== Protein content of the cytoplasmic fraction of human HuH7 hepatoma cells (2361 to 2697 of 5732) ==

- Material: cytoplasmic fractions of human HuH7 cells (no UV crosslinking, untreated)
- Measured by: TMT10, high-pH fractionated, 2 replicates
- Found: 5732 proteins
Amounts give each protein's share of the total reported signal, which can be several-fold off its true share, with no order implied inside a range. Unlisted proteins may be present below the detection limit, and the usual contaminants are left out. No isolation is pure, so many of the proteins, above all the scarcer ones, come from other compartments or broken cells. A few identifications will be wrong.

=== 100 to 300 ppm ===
ACAD11 (Acyl-CoA dehydrogenase family member 11) [Q709F0]: annotated in: peroxisome and mitochondrion; ADAM9 (Disintegrin and metalloproteinase domain-containing protein 9) [Q13443]: annotated in: cell membrane and secreted; AP3S1 (AP-3 complex subunit sigma-1) [Q92572]: annotated in: Golgi and cytoplasmic vesicle membrane; CASP4 (Caspase-4) [P49662]: annotated in: cytoplasm and cytosol; CCDC25 (Coiled-coil domain-containing protein 25) [Q86WR0]: annotated in: cell membrane and endomembrane system; CCS (Copper chaperone for superoxide dismutase) [J3KNF4]; CHAF1B (Chromatin assembly factor 1 subunit B) [Q13112]: annotated in: nucleus and cytoplasm; CHML (Rab proteins geranylgeranyltransferase component A 2) [P26374]: annotated in: cytoplasm and cytosol; CHMP2B (Charged multivesicular body protein 2b) [Q9UQN3]: annotated in: cytoplasm and cytosol; COL5A2 (Collagen alpha-2(V) chain) [P05997]: annotated in: secreted and extracellular space.
DAB2IP (Disabled homolog 2-interacting protein) [H0Y3A3]; DDAH2 (Putative hydrolase DDAH2) [O95865]: annotated in: cytoplasm and mitochondrion; DNPEP (Aspartyl aminopeptidase) [B9ZVU2]; ECD (Protein ecdysoneless homolog) [O95905]: annotated in: cytoplasm and nucleus; ECT2 (Protein ECT2) [Q9H8V3]: annotated in: nucleus and cytoplasm; ENSA (Alpha-endosulfine) [O43768]: annotated in: cytoplasm; ERF (ETS domain-containing transcription factor ERF) [P50548]: annotated in: nucleus; EWSR1 (RNA-binding protein EWS) [B0QYK0]; FAM133B (Protein FAM133B) [G3XAI9]; FARP1 (FERM, RhoGEF and pleckstrin domain-containing protein 1) [C9JME2].
GNAQ (Guanine nucleotide-binding protein G(q) subunit alpha) [P50148]: annotated in: cell membrane and Golgi; GSE1 (Genetic suppressor element 1) [Q14687]; GSTM3 (Glutathione S-transferase Mu 3) [P21266]: annotated in: cytoplasm; HAGH (Hydroxyacylglutathione hydrolase, mitochondrial) [Q16775]: annotated in: mitochondrion and cytoplasm; HEATR3 (HEAT repeat-containing protein 3) [Q7Z4Q2]; KCTD10 (BTB/POZ domain-containing adapter for CUL3-mediated RhoA degradation protein 3) [Q9H3F6]: annotated in: nucleus; LRP5 (Low-density lipoprotein receptor-related protein 5) [O75197]: annotated in: membrane and endoplasmic reticulum; LSM14B (Protein LSM14 homolog B) [Q5TBP9]; MED1 (Mediator of RNA polymerase II transcription subunit 1) [Q15648]: annotated in: nucleus; MELK (Maternal embryonic leucine zipper kinase) [Q14680]: annotated in: cell membrane.
MGAT1 (Alpha-1,3-mannosyl-glycoprotein 2-beta-N-acetylglucosaminyltransferase) [P26572]: annotated in: Golgi and cytoplasm; MRPL21 (Large ribosomal subunit protein bL21m) [Q7Z2W9]: annotated in: mitochondrion; MRPS23 (28S ribosomal protein S23, mitochondrial) [J3QLR8]; MYG1 (MYG1 exonuclease) [Q9HB07]: annotated in: nucleus and nucleoplasm; NEDD1 (Protein NEDD1) [Q8NHV4]: annotated in: cytoplasm and cytoskeleton; PARD6B (Partitioning defective 6 homolog beta) [Q9BYG5]: annotated in: cytoplasm and cell membrane; POLR2H (DNA-directed RNA polymerases I, II, and III subunit RPABC3) [C9JLU1]; PTPRA (Receptor-type tyrosine-protein phosphatase alpha) [P18433]: annotated in: cell membrane and cell junction; RABGGTA (Geranylgeranyl transferase type-2 subunit alpha) [Q92696]; RALGAPB (Ral GTPase-activating protein subunit beta) [Q86X10].
REEP4 (Receptor expression-enhancing protein) [E5RGS2]; SF3A2 (Splicing factor 3A subunit 2) [Q15428]: annotated in: nucleus; SLC4A1AP (Kanadaptin) [Q9BWU0]: annotated in: nucleus and cytoplasm; SLMAP (Sarcolemmal membrane-associated protein) [Q14BN4]: annotated in: cell membrane and sarcolemma; STIM1 (STIM1L) [G0XQ39]; STK26 (Serine/threonine-protein kinase 26) [B4E0Y9]; STXBP1 (Syntaxin-binding protein 1) [P61764]: annotated in: cytoplasm and cytosol; TFIP11 (Tuftelin-interacting protein 11) [Q9UBB9]: annotated in: cytoplasm and nucleus; TMED10 (Transmembrane emp24 domain-containing protein 10) [P49755]: annotated in: endoplasmic reticulum and Golgi; TMED4 (Transmembrane emp24 domain-containing protein 4) [Q7Z7H5]: annotated in: endoplasmic reticulum.
TRA2B (Transformer-2 protein homolog beta) [P62995]: annotated in: nucleus; TRUB1 (Pseudouridylate synthase TRUB1) [Q8WWH5]: annotated in: nucleus and cytoplasm; VPS51 (Vacuolar protein sorting-associated protein 51 homolog) [E9PJ36]; ZFP91 (E3 ubiquitin-protein ligase ZFP91) [Q96JP5]: annotated in: nucleus.

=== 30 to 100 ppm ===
A0A087WZ62 (Mannosyltransferase); ABCB8 (Mitochondrial potassium channel ATP-binding subunit) [Q9NUT2]: annotated in: mitochondrion; ABHD12 (Lysophosphatidylserine lipase ABHD12) [Q8N2K0]: annotated in: endoplasmic reticulum; ABL2 (Tyrosine-protein kinase ABL2) [P42684]: annotated in: cytoplasm and cytoskeleton; ABRAXAS2 (BRISC complex subunit Abraxas 2) [Q15018]: annotated in: cytoplasm and nucleus; ACAD8 (Isobutyryl-CoA dehydrogenase, mitochondrial) [Q9UKU7]: annotated in: mitochondrion; ACP2 (Lysosomal acid phosphatase) [E9PQY3]; ADCY9 (Adenylate cyclase type 9) [O60503]: annotated in: cell membrane; AGFG2 (Arf-GAP domain and FG repeat-containing protein 2) [O95081]; AHR (Aryl hydrocarbon receptor) [P35869]: annotated in: cytoplasm and nucleus; AK2 (Adenylate kinase 2, mitochondrial) [F8W1A4]; AKAP10 (A-kinase anchor protein 10, mitochondrial) [E7EMD6]; ALDH5A1 (Succinate-semialdehyde dehydrogenase, mitochondrial) [P51649]: annotated in: mitochondrion; AMDHD2 (N-acetylglucosamine-6-phosphate deacetylase) [Q9Y303]; ANK3 (Ankyrin-3) [D6RFK6]; APC (Adenomatous polyposis coli protein) [P25054]: annotated in: cell junction and adherens junction; ARAF (Serine/threonine-protein kinase A-Raf) [P10398]; ARFGEF3 (Brefeldin A-inhibited guanine nucleotide-exchange protein 3) [Q5TH69]: annotated in: cytoplasm and cytoplasmic vesicle.
ARHGAP17 (Rho GTPase-activating protein 17) [Q68EM7]: annotated in: membrane and cytoplasm; ASAH1 (Acid ceramidase) [Q13510]: annotated in: lysosome and secreted; ATF7IP (Activating transcription factor 7-interacting protein 1) [Q6VMQ6]: annotated in: nucleus; ATG2A (Autophagy-related protein 2 homolog A) [H7C3T2]; BCAP29 (B-cell receptor-associated protein 29) [C9JTE9]; BCL9L (B-cell CLL/lymphoma 9-like protein) [A0A087WZX0]; BCS1L (Mitochondrial chaperone BCS1) [Q9Y276]: annotated in: mitochondrion; BYSL (Bystin) [Q13895]: annotated in: cytoplasm and nucleus; C12ORF43 (Chromosome 12 open reading frame 43, isoform CRA_a) [F5H7W8]; C15orf38-AP3S2 (Protein C15orf38-AP3S2) [A0A0A6YYH1]; C16ORF62 (UPF0505 protein C16orf62) [C9J7I2]; CC2D1B (Coiled-coil and C2 domain-containing protein 1B) [Q5T0F9]: annotated in: nucleus; CCAR1 (Cell division cycle and apoptosis regulator protein 1) [Q8IX12]: annotated in: cytoplasm and perinuclear region; CCDC43 (Coiled-coil domain-containing protein 43) [Q96MW1]; CDC23 (Cell division cycle protein 23 homolog) [Q9UJX2]; CDK2 (Cyclin-dependent kinase 2) [G3V5T9]; CDK7 (Cyclin-dependent kinase 7) [P50613]: annotated in: nucleus and cytoplasm; CEP131 (Centrosomal protein of 131 kDa) [Q9UPN4]: annotated in: cytoplasm and cytoskeleton.
CEP55 (Centrosomal protein of 55 kDa) [Q53EZ4]: annotated in: cytoplasm and cytoskeleton; CEP85 (Centrosomal protein of 85 kDa) [Q6P2H3]: annotated in: cytoplasm and cytoskeleton; CERS4 (Ceramide synthase 4) [H0YKC9]; CHAMP1 (Chromosome alignment-maintaining phosphoprotein 1) [Q96JM3]: annotated in: nucleus and chromosome; CHEK1 (Serine/threonine-protein kinase Chk1) [J3KN87]; CIRBP (Cold-inducible RNA-binding protein) [Q14011]: annotated in: nucleus and nucleoplasm; CLNS1A (Methylosome subunit pICln) [P54105]: annotated in: cytoplasm and cytosol; CLP1 (Polyribonucleotide 5'-hydroxyl-kinase Clp1) [Q92989]: annotated in: nucleus; CNOT10 (CCR4-NOT transcription complex subunit 10) [Q9H9A5]: annotated in: cytoplasm and nucleus; CNOT2 (CCR4-NOT transcription complex subunit 2) [Q9NZN8]: annotated in: cytoplasm and nucleus; COG6 (Conserved oligomeric Golgi complex subunit 6) [Q9Y2V7]: annotated in: Golgi; CPSF3 (Cleavage and polyadenylation specific factor 3, 73kDa, isoform CRA_b) [G5E9W3]; CRIP2 (Cysteine-rich protein 2) [P52943]; CSNK2A2 (Casein kinase II subunit alpha') [P19784]: annotated in: nucleus and cytoplasm; CTSC (Dipeptidyl peptidase 1) [P53634]: annotated in: lysosome; CWF19L1 (CWF19-like protein 1) [Q69YN2]; CYBA (Cytochrome b-245 light chain) [P13498]: annotated in: cell membrane; DBT (Lipoamide acyltransferase component of branched-chain alpha-keto acid dehydrogenase complex, mitochondrial) [P11182]: annotated in: mitochondrion.
DCAF16 (DDB1- and CUL4-associated factor 16) [Q9NXF7]: annotated in: nucleus; DCAF6 (DDB1- and CUL4-associated factor 6) [Q58WW2]: annotated in: nucleus; DCUN1D4 (DCN1-like protein 4) [Q92564]: annotated in: nucleus; DDC (Aromatic-L-amino-acid decarboxylase) [A0A087WV24]; DDHD1 (Phospholipase DDHD1) [Q8NEL9]: annotated in: cytoplasm; DDX19A (ATP-dependent RNA helicase DDX19A) [I3L0H8]; DDX24 (ATP-dependent RNA helicase DDX24) [G3V529]; DENND1A (DENN domain-containing protein 1A) [A0A0A0MS49]; DHODH (Dihydroorotate dehydrogenase (quinone), mitochondrial) [Q02127]: annotated in: mitochondrion; DHTKD1 (2-oxoadipate dehydrogenase complex component E1) [Q96HY7]: annotated in: mitochondrion; DIS3L2 (DIS3-like exonuclease 2) [Q8IYB7]: annotated in: cytoplasm and p-body; DMXL2 (DmX-like protein 2) [Q8TDJ6]: annotated in: cytoplasmic vesicle and secretory vesicle; DNAJB14 (DnaJ homolog subfamily B member 14) [Q8TBM8]: annotated in: endoplasmic reticulum and nucleus; DNTTIP2 (Deoxynucleotidyltransferase terminal-interacting protein 2) [Q5QJE6]: annotated in: nucleus and nucleolus; DPP9 (Dipeptidyl peptidase 9) [Q86TI2]: annotated in: cytoplasm and cytosol; DSG2 (Desmoglein-2) [Q14126]: annotated in: cell membrane and cell junction; DTL (Denticleless protein homolog) [F5GZ90]; EAF1 (ELL-associated factor 1) [Q96JC9]: annotated in: nucleus and cajal body.
ECI2 (Enoyl-CoA delta isomerase 2, mitochondrial) [A0A0C4DGA2]; EEF1E1 (Eukaryotic translation elongation factor 1 epsilon-1) [O43324]: annotated in: cytoplasm and cytosol; EI24 (Etoposide-induced protein 2.4 homolog) [E9PK61]; EIF2D (Eukaryotic translation initiation factor 2D) [P41214]: annotated in: cytoplasm; EIF3F (Eukaryotic translation initiation factor 3 subunit F) [O00303]: annotated in: cytoplasm; ELAVL1 (ELAV-like protein 1) [Q15717]: annotated in: cytoplasm and nucleus; EMD (Emerin) [P50402]: annotated in: nucleus; EPN1 (Epsin-1) [Q9Y6I3]: annotated in: cytoplasm and cell membrane; ERCC5 (DNA repair protein-complementing XP-G cells) [A0A087WUH0]; ERGIC2 (Endoplasmic reticulum-Golgi intermediate compartment protein 2) [A0A087WU02]; ESPL1 (Separin) [Q14674]: annotated in: cytoplasm and nucleus; EVI5 (Ecotropic viral integration site 5 protein homolog) [O60447]: annotated in: nucleus and cytoplasm; EXOSC7 (Exosome complex component RRP42) [Q15024]: annotated in: nucleus and nucleolus; F5H5P2 (2-oxoisovalerate dehydrogenase subunit alpha); FAH (Fumarylacetoacetase) [P16930]; FAM114A1 (Protein NOXP20) [Q8IWE2]: annotated in: cytoplasm; FAM234A (Protein FAM234A) [Q9H0X4]: annotated in: membrane; FAM3C (Protein FAM3C) [Q92520]: annotated in: secreted and cytoplasmic vesicle.
FAM91A1 (Protein FAM91A1) [E7ER68]; FCHO2 (F-BAR domain only protein 2) [Q0JRZ9]: annotated in: membrane and clathrin-coated pit; FKBP8 (Peptidyl-prolyl cis-trans isomerase FKBP8) [Q14318]: annotated in: mitochondrion; FN3KRP (Ketosamine-3-kinase) [Q9HA64]; FOCAD (Focadhesin) [Q5VW36]: annotated in: cell junction and focal adhesion; FUNDC2 (FUN14 domain-containing protein 2) [Q9BWH2]: annotated in: mitochondrion and nucleus; FUS (RNA-binding protein FUS) [H3BPE7]; G3V599 (Melanoma inhibitory activity protein 2); GAA (Lysosomal alpha-glucosidase) [P10253]: annotated in: lysosome; GABPA (GA-binding protein alpha chain) [Q06546]: annotated in: nucleus; GATM (Glycine amidinotransferase, mitochondrial) [P50440]: annotated in: mitochondrion and cytoplasm; GCLM (Glutamate--cysteine ligase regulatory subunit) [P48507]; GFM2 (Ribosome-releasing factor 2, mitochondrial) [Q969S9]: annotated in: mitochondrion; GGA2 (ADP-ribosylation factor-binding protein GGA2) [Q9UJY4]: annotated in: Golgi and endosome membrane; GLMN (Glomulin) [Q92990]; GMPPB (Mannose-1-phosphate guanylyltransferase catalytic subunit beta) [Q9Y5P6]: annotated in: cytoplasm; GMPR2 (GMP reductase) [H0YNJ6]; GOSR1 (Golgi SNAP receptor complex member 1) [K7EJC8].
GPC6 (Glypican-6) [Q9Y625]: annotated in: cell membrane and secreted; GPD1L (Glycerol-3-phosphate dehydrogenase 1-like protein) [Q8N335]: annotated in: cytoplasm; GPT2 (Alanine aminotransferase 2) [Q8TD30]; GSDMD (Gasdermin domain containing 1, isoform CRA_d) [G3V1A6]; HEATR1 (HEAT repeat-containing protein 1) [Q5T3Q7]; HEBP2 (Heme-binding protein 2) [Q9Y5Z4]: annotated in: cytoplasm and mitochondrion; HEXB (Beta-hexosaminidase subunit beta) [P07686]: annotated in: lysosome and cytoplasmic vesicle; HIF1AN (Hypoxia-inducible factor 1-alpha inhibitor) [Q9NWT6]: annotated in: nucleus and cytoplasm; HIST1H2BE (Histone H2B) [B2R4S9]; HIVEP1 (Zinc finger protein 40) [F5H212]; IGSF8 (Immunoglobulin superfamily member 8) [Q969P0]: annotated in: cell membrane; IKBKG (NF-kappa-B essential modulator) [A0A087X1B1]; IL18 (Interleukin-18) [Q14116]: annotated in: cytoplasm and cytosol; INTS13 (Integrator complex subunit 13) [Q9NVM9]: annotated in: nucleus and cytoplasm; IRF2BP1 (Interferon regulatory factor 2-binding protein 1) [Q8IU81]: annotated in: nucleus; KATNA1 (Katanin p60 ATPase-containing subunit A1) [O75449]: annotated in: cytoplasm and midbody; KHDRBS1 (KH domain-containing, RNA-binding, signal transduction-associated protein 1) [Q07666]: annotated in: nucleus and cytoplasm; KHNYN (Protein KHNYN) [O15037].
KIF7 (Kinesin-like protein KIF7) [Q2M1P5]: annotated in: cell projection and cilium; KIFC1 (Kinesin-like protein KIFC1) [Q9BW19]: annotated in: nucleus and cytoplasm; KLC4 (Kinesin light chain 4) [Q9NSK0]: annotated in: cytoplasm and cytoskeleton; KNL1 (Outer kinetochore KNL1 complex subunit KNL1) [Q8NG31]: annotated in: nucleus and chromosome; KPNA3 (Importin subunit alpha-4) [O00505]: annotated in: cytoplasm and nucleus; L3HYPDH (Trans-3-hydroxy-L-proline dehydratase) [Q96EM0]; LARP4B (La-related protein 4B) [Q92615]: annotated in: cytoplasm and cytosol; LCLAT1 (Lysocardiolipin acyltransferase 1) [Q6UWP7]: annotated in: endoplasmic reticulum; LDHB (L-lactate dehydrogenase B chain) [P07195]: annotated in: cytoplasm and mitochondrion; LLGL1 (Lethal(2) giant larvae protein homolog 1) [A0A087WW77]; LNPEP (Leucyl-cystinyl aminopeptidase) [Q9UIQ6]: annotated in: cell membrane and secreted; MACO1 (Macoilin) [Q8N5G2]: annotated in: nucleus and cell projection; MANBA (Beta-mannosidase) [E9PFW2]; MAP2K3 (Dual specificity mitogen-activated protein kinase kinase 3) [P46734]; MAP3K20 (Mitogen-activated protein kinase kinase kinase 20) [Q9NYL2]: annotated in: cytoplasm and nucleus; MAP3K4 (Mitogen-activated protein kinase kinase kinase 4) [F5H4R1]; MAT2B (Methionine adenosyltransferase 2 subunit beta) [Q9NZL9]; METTL7B (Methyltransferase-like protein 7B) [A0A087WZT2].
MORC2 (ATPase MORC2) [Q9Y6X9]: annotated in: nucleus and cytoplasm; MORF4L2 (Mortality factor 4-like protein 2) [Q15014]: annotated in: nucleus; MPHOSPH10 (U3 small nucleolar ribonucleoprotein protein MPP10) [O00566]: annotated in: nucleus and nucleolus; MRI1 (Methylthioribose-1-phosphate isomerase) [Q9BV20]: annotated in: nucleus and cytoplasm; MRPL15 (Large ribosomal subunit protein uL15m) [Q9P015]: annotated in: mitochondrion; MRPL2 (Large ribosomal subunit protein uL2m) [Q5T653]: annotated in: mitochondrion; MRPL37 (Large ribosomal subunit protein mL37) [Q9BZE1]: annotated in: mitochondrion; MRPL47 (Large ribosomal subunit protein uL29m) [Q9HD33]: annotated in: mitochondrion; MRPL58 (Large ribosomal subunit protein mL62) [Q14197]: annotated in: mitochondrion; MRPS18B (Small ribosomal subunit protein mS40) [Q9Y676]: annotated in: mitochondrion; MRPS2 (Small ribosomal subunit protein uS2m) [Q9Y399]: annotated in: mitochondrion; MRPS34 (28S ribosomal protein S34, mitochondrial) [C9JJ19]; MTRR (Methionine synthase reductase) [Q9UBK8]: annotated in: cytoplasm; MVK (Mevalonate kinase) [F5H8H2]; MYO5A (Unconventional myosin-Va) [A0A087WY00]; NDUFB5 (NADH dehydrogenase [ubiquinone] 1 beta subcomplex subunit 5, mitochondrial) [E7EWP0]; NGLY1 (Peptide-N(4)-(N-acetyl-beta-glucosaminyl)asparagine amidase) [A0A0C4DFP4]; NIPSNAP1 (Protein NipSnap homolog 1) [Q9BPW8]: annotated in: mitochondrion.
NIPSNAP2 (Protein NipSnap homolog 2) [O75323]: annotated in: mitochondrion; NOC2L (Nucleolar complex protein 2 homolog) [Q9Y3T9]: annotated in: nucleus and nucleoplasm; NOMO3 (Nodal modulator 3) [J3KN36]; NT5DC3 (5'-nucleotidase domain-containing protein 3) [Q86UY8]; NUDCD1 (NudC domain-containing protein 1) [Q96RS6]: annotated in: cytoplasm and nucleus; OGFR (Opioid growth factor receptor) [Q9NZT2]: annotated in: cytoplasm and nucleus; OSGEP (tRNA N6-adenosine threonylcarbamoyltransferase) [Q9NPF4]: annotated in: cytoplasm and nucleus; PAK1IP1 (p21-activated protein kinase-interacting protein 1) [Q9NWT1]: annotated in: nucleus and nucleolus; PAK4 (Serine/threonine-protein kinase PAK 4) [O96013]: annotated in: cytoplasm; PALMD (Palmdelphin) [Q9NP74]: annotated in: cytoplasm and cell projection; PCF11 (Pre-mRNA cleavage complex 2 protein Pcf11) [O94913]: annotated in: nucleus; PEX5 (Peroxisomal targeting signal 1 receptor) [P50542]: annotated in: cytoplasm and cytosol; PHACTR4 (Phosphatase and actin regulator 4) [Q8IZ21]: annotated in: cytoplasm and cell projection; PIK3C2A (Phosphatidylinositol 4-phosphate 3-kinase C2 domain-containing subunit alpha) [O00443]: annotated in: cell membrane and cytoplasmic vesicle; PIP4K2A (Phosphatidylinositol 5-phosphate 4-kinase type-2 alpha) [P48426]: annotated in: cell membrane and nucleus; PITHD1 (PITH domain-containing protein 1) [Q9GZP4]: annotated in: cytoplasm; PLBD2 (Putative phospholipase B-like 2) [Q8NHP8]: annotated in: lysosome; PLXND1 (Plexin-D1) [Q9Y4D7]: annotated in: cell membrane and cell projection.
PMVK (Phosphomevalonate kinase) [Q15126]: annotated in: cytoplasm and cytosol; PNISR (Arginine/serine-rich protein PNISR) [Q8TF01]: annotated in: nucleus; POLA2 (DNA polymerase alpha subunit B) [Q14181]: annotated in: nucleus; POLR1B (DNA-directed RNA polymerase I subunit RPA2) [Q9H9Y6]: annotated in: nucleus and nucleolus; POLRMT (DNA-directed RNA polymerase, mitochondrial) [O00411]: annotated in: mitochondrion; PPFIBP1 (Liprin-beta-1) [Q86W92]: annotated in: cytoplasm and cell cortex; PPIL2 (RING-type E3 ubiquitin-protein ligase PPIL2) [Q13356]: annotated in: nucleus; PPOX (Protoporphyrinogen oxidase) [P50336]: annotated in: mitochondrion; PPP1CA (Serine/threonine-protein phosphatase PP1-alpha catalytic subunit) [P62136]: annotated in: cytoplasm and nucleus; PRIM2 (DNA primase large subunit) [P49643]; PRPF4 (U4/U6 small nuclear ribonucleoprotein Prp4) [O43172]: annotated in: nucleus; PRPSAP1 (Phosphoribosyl pyrophosphate synthase-associated protein 1) [Q14558]; PSMB1 (Proteasome subunit beta type-1) [P20618]: annotated in: cytoplasm and nucleus; PTER (N-acetyltaurine hydrolase) [Q96BW5]: annotated in: cytoplasm and cytosol; PURA (Transcriptional activator protein Pur-alpha) [Q00577]: annotated in: nucleus; PYCR1 (Pyrroline-5-carboxylate reductase 1, mitochondrial) [P32322]: annotated in: mitochondrion; QSOX2 (Sulfhydryl oxidase 2) [Q6ZRP7]: annotated in: membrane and secreted; RAB11FIP1 (Rab11 family-interacting protein 1) [Q6WKZ4]: annotated in: recycling endosome and cytoplasmic vesicle.
RAB13 (Ras-related protein Rab-13) [P51153]: annotated in: cell membrane and cytoplasmic vesicle membrane; RAB3B (Ras-related protein Rab-3B) [P20337]: annotated in: cell membrane and Golgi; RAB43 (Ras-related protein Rab-43) [Q86YS6]: annotated in: cytoplasmic vesicle and phagosome; RAB5B (Ras-related protein Rab-5B) [P61020]: annotated in: cell membrane and early endosome membrane; RAF1 (RAF proto-oncogene serine/threonine-protein kinase) [H7C155]; RAVER1 (Ribonucleoprotein PTB-binding 1) [A0A087WZ13]; RBM17 (Splicing factor 45) [Q96I25]: annotated in: nucleus; RCE1 (CAAX prenyl protease 2) [E9PI08]; RECQL (ATP-dependent DNA helicase Q1) [P46063]: annotated in: nucleus; REEP6 (Receptor expression-enhancing protein 6) [Q96HR9]: annotated in: endoplasmic reticulum and cytoplasmic vesicle; REPIN1 (DNA-binding protein REPIN1) [Q9BWE0]: annotated in: nucleus and cytoplasm; RFC4 (Replication factor C subunit 4) [P35249]: annotated in: nucleus; RPAP2 (Putative RNA polymerase II subunit B1 CTD phosphatase RPAP2) [Q8IXW5]: annotated in: cytoplasm and nucleus; RPLP2 (Large ribosomal subunit protein P2) [P05387]; RPS12 (Small ribosomal subunit protein eS12) [P25398]: annotated in: cytoplasm and nucleus; RTRAF (RNA transcription, translation and transport factor protein) [Q9Y224]: annotated in: nucleus and cytoplasm; S100A13 (Protein S100-A13) [Q99584]: annotated in: cytoplasm and secreted; SAMHD1 (Deoxynucleoside triphosphate triphosphohydrolase SAMHD1) [Q9Y3Z3]: annotated in: nucleus and chromosome.
SARNP (SAP domain-containing ribonucleoprotein) [P82979]: annotated in: nucleus; SARS2 (Serine--tRNA ligase, mitochondrial) [M0QWZ7]; SCO1 (Protein SCO1 homolog, mitochondrial) [J3QL56]; SH3KBP1 (SH3 domain-containing kinase-binding protein 1) [Q96B97]: annotated in: cytoplasm and cytoskeleton; SHC1 (SHC-transforming protein 1) [P29353]: annotated in: cytoplasm and cell junction; SIPA1L3 (Signal-induced proliferation-associated 1-like protein 3) [O60292]: annotated in: apical cell membrane; SKP2 (S-phase kinase-associated protein 2) [A0A0A0MTL5]; SLAIN2 (SLAIN motif-containing protein 2) [Q9P270]: annotated in: cytoplasm and cytoskeleton; SLC19A1 (Reduced folate transporter) [P41440]: annotated in: cell membrane and apical cell membrane; SLC1A4 (Neutral amino acid transporter A) [P43007]: annotated in: membrane and melanosome; SLC22A9 (Organic anion transporter 7) [Q8IVM8]: annotated in: basolateral cell membrane; SLC27A4 (Long-chain fatty acid transport protein 4) [Q6P1M0]: annotated in: endoplasmic reticulum; SLC38A1 (Sodium-coupled neutral amino acid transporter 1) [F8VX04]; SLIRP (SRA stem-loop-interacting RNA-binding protein, mitochondrial) [Q9GZT3]: annotated in: mitochondrion and nucleus; SMARCC1 (SWI/SNF complex subunit SMARCC1) [Q92922]: annotated in: nucleus and cytoplasm; SNRPA (U1 small nuclear ribonucleoprotein A) [P09012]: annotated in: nucleus; SRFBP1 (Serum response factor-binding protein 1) [Q8NEF9]: annotated in: cytoplasm and perinuclear region; SRSF10 (Serine/arginine-rich splicing factor 10) [O75494]: annotated in: nucleus and cytoplasm.
STAM2 (Signal transducing adapter molecule 2) [O75886]: annotated in: cytoplasm and early endosome membrane; STUB1 (E3 ubiquitin-protein ligase CHIP) [Q9UNE7]: annotated in: cytoplasm and nucleus; STX3 (Syntaxin-3) [A0A0C4DGE4]; TAB2 (TGF-beta-activated kinase 1 and MAP3K7-binding protein 2) [Q9NYJ8]: annotated in: membrane and endosome membrane; TBC1D10B (TBC1 domain family member 10B) [Q4KMP7]: annotated in: cytoplasm and cell membrane; TBC1D13 (TBC1 domain family member 13) [Q9NVG8]: annotated in: membrane and cytoplasm; TBC1D8 (TBC1 domain family member 8) [J3KQ40]; TECPR1 (Tectonin beta-propeller repeat-containing protein 1) [Q7Z6L1]: annotated in: cytoplasmic vesicle and autophagosome membrane; THADA (tRNA (32-2'-O)-methyltransferase regulator THADA) [Q6YHU6]; TIMM23 (Mitochondrial import inner membrane translocase subunit Tim23) [O14925]: annotated in: mitochondrion; TIMMDC1 (Complex I assembly factor TIMMDC1, mitochondrial) [Q9NPL8]: annotated in: mitochondrion; TK1 (Thymidine kinase) [K7ERV3]; TMEM115 (Transmembrane protein 115) [Q12893]: annotated in: Golgi; TMEM126A (Transmembrane protein 126A) [Q9H061]: annotated in: mitochondrion; TMEM131 (Transmembrane protein 131) [Q92545]: annotated in: membrane; TMEM132A (Transmembrane protein 132A) [H0YFQ2]; TMEM33 (Transmembrane protein 33) [D6RAA6]; TOPBP1 (DNA topoisomerase 2-binding protein 1) [Q92547]: annotated in: nucleus and chromosome.
TRAM2 (Translocating chain-associated membrane protein 2) [Q15035]: annotated in: membrane; TRIM47 (E3 ubiquitin-protein ligase TRIM47) [Q96LD4]: annotated in: cytoplasm and nucleus; TRIR (Telomerase RNA component interacting RNase) [Q9BQ61]; TSEN2 (tRNA-splicing endonuclease subunit Sen2) [Q8NCE0]: annotated in: nucleus and nucleolus; TST (Thiosulfate sulfurtransferase) [Q16762]: annotated in: mitochondrion; TTC19 (Tetratricopeptide repeat protein 19, mitochondrial) [Q6DKK2]: annotated in: mitochondrion; TUBB (Tubulin beta chain) [P07437]: annotated in: cytoplasm and cytoskeleton; TWF2 (Twinfilin-2) [Q6IBS0]: annotated in: cytoplasm and cytoskeleton; TYMS (Thymidylate synthase) [P04818]: annotated in: nucleus and cytoplasm; UBA52 (Ubiquitin-60S ribosomal protein L40) [M0R1M6]; UBE2Z (Ubiquitin-conjugating enzyme E2 Z) [Q9H832]: annotated in: cytoplasm and nucleus; UBFD1 (Ubiquitin domain-containing protein UBFD1) [H3BRL3]; UQCR10 (Cytochrome b-c1 complex subunit 9) [Q9UDW1]: annotated in: mitochondrion; USP1 (Ubiquitin carboxyl-terminal hydrolase 1) [O94782]: annotated in: nucleus; USP13 (Ubiquitin carboxyl-terminal hydrolase 13) [Q92995]: annotated in: cytoplasm; VCPIP1 (Deubiquitinating protein VCPIP1) [Q96JH7]: annotated in: nucleus and cytoplasm; VPS11 (Vacuolar protein sorting 11 (Yeast), isoform CRA_a) [A0A087WXL6]; VPS16 (Vacuolar protein sorting-associated protein 16 homolog) [Q9H269]: annotated in: late endosome membrane and lysosome.
VPS26B (Vacuolar protein sorting-associated protein 26B) [Q4G0F5]: annotated in: cytoplasm and membrane; VPS4B (Vacuolar protein sorting-associated protein 4B) [O75351]: annotated in: late endosome membrane; VPS52 (Vacuolar protein sorting-associated protein 52 homolog) [Q8N1B4]: annotated in: Golgi and endosome membrane; WASHC5 (WASH complex subunit 5) [Q12768]: annotated in: cytoplasm and cytosol; WDR3 (WD repeat-containing protein 3) [Q9UNX4]: annotated in: nucleus and nucleolus; WDR45B (WD repeat domain phosphoinositide-interacting protein 3) [Q5MNZ6]: annotated in: preautophagosomal structure and lysosome; XRCC4 (DNA repair protein XRCC4) [Q13426]: annotated in: nucleus and chromosome; YLPM1 (YLP motif-containing protein 1) [P49750]: annotated in: nucleus; ZC3H14 (Zinc finger CCCH domain-containing protein 14) [Q6PJT7]: annotated in: nucleus and cytoplasm; ZNF281 (Zinc finger protein 281) [Q9Y2X9]: annotated in: nucleus; ZNF638 (Zinc finger protein 638) [Q14966]: annotated in: nucleus; ZNF706 (Zinc finger protein 706) [Q9Y5V0]: annotated in: cytoplasm and nucleus; ZWILCH (Protein zwilch homolog) [Q9H900]: annotated in: chromosome and centromere.